Prpf18 Pre-mRNA-splicing factor 18, Mus musculus [Q8BM39]

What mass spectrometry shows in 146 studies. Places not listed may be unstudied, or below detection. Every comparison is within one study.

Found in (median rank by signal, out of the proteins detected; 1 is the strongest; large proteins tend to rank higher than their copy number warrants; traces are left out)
  Th17 cells — no. 1400 of 6000 (1 study)
  glomerulus — no. 2500 of 6300 (1 study)
  B16-F10 cells — no. 2700 of 7400 (1 study)
  immortalized bone marrow-derived macrophages — no. 2200 of 5100 (1 study)
  fetal liver HSPCs — no. 1900 of 3800 (1 study)
  naive CD4+ T cells — no. 2100 of 4500 (1 study)
  Hoxb8 progenitor cells — no. 2300 of 4800 (1 study)
  bone marrow inflammatory monocytes — no. 2700 of 6700 (1 study)
  reticulocytes — no. 1700 of 2500 (1 study)
  hepatoma cells — no. 3200 of 8600 (1 study)
  mast cells — no. 2800 of 6600 (1 study)
  B cells — no. 2900 of 6800 (2 studies, 1700 to 4000)
  liver sinusoidal endothelial cells — no. 2800 of 6500 (1 study)
  kidney glomerulus — no. 3400 of 8800 (1 study)
  CD4+ T cells — no. 3100 of 7100 (6 studies, 1700 to 4500)
  pluripotent stem cells — no. 3100 of 7000 (1 study)
  lymph node T cells — no. 3100 of 7000 (1 study)
  CD8+ T cells — no. 3100 of 6700 (11 studies, middle half 2500 to 3600)
  spermatocytes — no. 3200 of 7000 (1 study)
  pre-B cells — no. 2100 of 3100 (1 study)
  Hoxb8-derived neutrophils — no. 2400 of 3900 (1 study)
  blood progenitor cells — no. 3600 of 8300 (1 study)
  naive CD8+ T cells — no. 2600 of 4300 (1 study)
  hematopoietic progenitor cells — no. 3300 of 6600 (1 study)
  MutuDC cells — no. 3200 of 6400 (1 study)
  Th2 cells — no. 3500 of 7200 (2 studies, 3100 to 3800)
  T cells — no. 3400 of 6800 (2 studies, 2900 to 4000)
  cerebral cortex — no. 2800 of 4600 (2 studies, 1600 to 4000)
  liver — no. 3300 of 6100 (8 studies, middle half 2200 to 4000)
  spleen — no. 3900 of 8300 (5 studies, 2500 to 5300)
  muscle stem cells — no. 3500 of 6900 (1 study)
  cytotoxic T cells — no. 3400 of 6600 (5 studies, 3400 to 3900)
  testis — no. 4000 of 8900 (2 studies, 3800 to 4300)
  thymus — no. 3800 of 7900 (2 studies, 3600 to 4100)
  striatum — no. 3800 of 7800 (1 study)
  brain — no. 4200 of 9400 (3 studies, 3700 to 5600)
  round spermatids — no. 3600 of 7000 (1 study)
  embryo head — no. 3700 of 7400 (1 study)
  embryonic stem cells — no. 3300 of 5700 (13 studies, middle half 2800 to 3900)
  neural progenitor cells — no. 3500 of 6300 (1 study)
  anterior presomitic mesoderm — no. 3800 of 7500 (1 study)
  activated CD4+ T cells — no. 3000 of 4400 (1 study)
  posterior presomitic mesoderm — no. 3900 of 7400 (1 study)
  colon epithelial cells — no. 4000 of 7700 (1 study)
  cortical neurons — no. 3800 of 7000 (2 studies, 3600 to 4000)
  neocortex — no. 3300 of 5100 (1 study)
  lung tumor — no. 3100 of 4400 (1 study)
  preCFU-E bone marrow progenitors — no. 3100 of 4400 (1 study)
  activated B cells — no. 4100 of 7800 (2 studies, 3200 to 5000)
  spleen B cells — no. 3600 of 5900 (2 studies, 3300 to 3900)
  somites — no. 4100 of 7500 (1 study)
  kidney — no. 4100 of 7400 (4 studies, 2500 to 6800)
  femur — no. 3800 of 6200 (1 study)
  Ba/F3 cells — no. 3500 of 5300 (2 studies, 3400 to 3700)
  bone marrow-derived macrophages — no. 4300 of 8000 (2 studies, 3500 to 5200)
  microglia — no. 4100 of 7000 (3 studies, 4100 to 5600)
  activated splenocytes — no. 3500 of 5000 (1 study)
  lung adenocarcinoma cells — no. 3600 of 5500 (1 study)
  embryonic fibroblasts — no. 4100 of 6900 (6 studies, 3100 to 5300)
  neuroblastoma tumor — no. 4500 of 8200 (2 studies, 4200 to 4800)
  ML-1 cells — no. 4200 of 7000 (1 study)
  forearm bone — no. 4000 of 6400 (1 study)
  primary neurons — no. 4800 of 9200 (1 study)
  pelvis — no. 4000 of 6100 (1 study)
  E0771 cells — no. 4000 of 6000 (1 study)
  CGR8 cells — no. 4000 of 6000 (1 study)
  retina — no. 4200 of 6500 (4 studies, 2300 to 4500)
  spermatogonia — no. 4500 of 7300 (1 study)
  γδT17 cells — no. 4100 of 6100 (1 study)
  pancreatic cancer cells — no. 4500 of 7100 (1 study)
  blood myeloid cells — no. 4100 of 6000 (1 study)
  intestine — no. 4700 of 7800 (2 studies, 4100 to 5400)
  NIH-3T3 cells — no. 4400 of 6800 (2 studies, 4200 to 4700)
  primary myoblasts — no. 4200 of 6000 (1 study)
  BV-2 cells — no. 4700 of 7100 (2 studies, 4200 to 5100)
  fibroblasts — no. 5000 of 7900 (1 study)
  peritoneal macrophages — no. 4700 of 6800 (1 study)
  Hepa 1-6 cells — no. 5000 of 7800 (1 study)
  mammary xenograft tumor (Homo sapiens with Mus musculus) — no. 5300 of 8100 (1 study)
  intestinal epithelial cells — no. 5000 of 7300 (1 study)
  hippocampus — no. 5400 of 8400 (1 study)
  MIN6 cells — no. 5500 of 8300 (1 study)
  ovary — no. 5500 of 7900 (1 study)
  spinal cord macrophages — no. 5800 of 8400 (1 study)
  glomeruli — no. 6600 of 9700 (1 study)

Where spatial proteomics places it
  endoplasmic reticulum (UniProt gives nucleus) — cortical neurons

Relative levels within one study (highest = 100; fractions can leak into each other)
  fractions of neural stem cells: nucleus 100, whole 41, cytosol 10

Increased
  primary B cells from mouse lymph nodes, activated in culture; LPS + IL-4 stimulation vs naive: 2× (n=3)
  immortalized mouse macrophages with CRISPR MARCKS knockout; LPS (6 h) vs untreated, in MARCKS knockout cells: 4× (n=3)
  immortalized mouse macrophages with CRISPR MARCKS knockout; LPS (24 h) vs untreated, in MARCKS knockout cells: 4.3× (n=3)
  RAW264.7-Dox-Cas9 mouse macrophage cells with Cas9 induced by doxycycline; Psmb7 knockout vs ROSA control knockout, both stimulated with LPS: 1.7× (n=3)

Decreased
  primary B cells from mouse lymph nodes; activated vs naive: 1.5× (n=3)
  membrane fraction of bone marrow cells from INR leukemic mice co-cultured with bone marrow endothelial cells; Compound 27 Elovl1 inhibitor (7 days) vs vehicle: 5.1× (n=3)
  sorted CD45-intermediate B220-intermediate IgM-negative pro- and pre-B cell precursors from bone marrow of mice; leukemia with homozygous mutant IL7R vs control pro/pre-B cells: 1.8× (n=3)
  liver of mice; advanced NASH (fibrotic) vs normal: 3.4× (n=8)
  mouse macrophages in culture; Neisseria OMVs (50 µg/mL, 24 h) vs PBS: 1.8× (n=3)
  cultured primary mouse mast cells; IgE, IL-4 and IL-33 vs untreated: 2× (n=4)
  spleen of C57BL/6J mice; 4 weeks vs 1 week of age: 1.5× (n=10)

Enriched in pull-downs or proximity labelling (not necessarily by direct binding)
  streptavidin pull-downs of biotinylated proteins from S-phase synchronized mouse NIH3T3 cells; MCM2-TurboID pull-down vs control: quantified only in MCM2 (n=2)

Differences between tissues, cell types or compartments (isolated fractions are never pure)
  mouse neural stem cells; nucleus vs whole cell input: 2.4× higher (n=4)
  mouse neural stem cells; nucleus vs cytosol: 9× higher (n=4)

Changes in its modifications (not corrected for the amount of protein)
  Y41 phosphotyrosine (Q8BM39): mouse NMuMG mammary epithelial cells stably expressing the indicated construct; Fgfr2 lacking exon 18 vs full-length Fgfr2: 2.3× lower (n=3)